**VIPP1 (Chloroplast vesicle-inducing protein in plastids 1), Chlamydomonas reinhardtii**

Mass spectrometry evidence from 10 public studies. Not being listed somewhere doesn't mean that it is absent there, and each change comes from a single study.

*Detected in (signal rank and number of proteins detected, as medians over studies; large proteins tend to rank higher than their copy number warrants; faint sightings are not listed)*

• cultured cells — no. 250 of 1900 (9 studies, middle half 180 to 420)

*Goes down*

• high light for 24 h vs normal light — Chlamydomonas reinhardtii cells grown photoautotrophically in TP medium (strains CC-124, CC-125 and CC-4375 IFT46::YFP) — 1.5x (n=12)

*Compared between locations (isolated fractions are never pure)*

• low-density membrane vs thylakoid membrane — chloroplast membrane fractions from Chlamydomonas reinhardtii cells — 10x higher (n=2)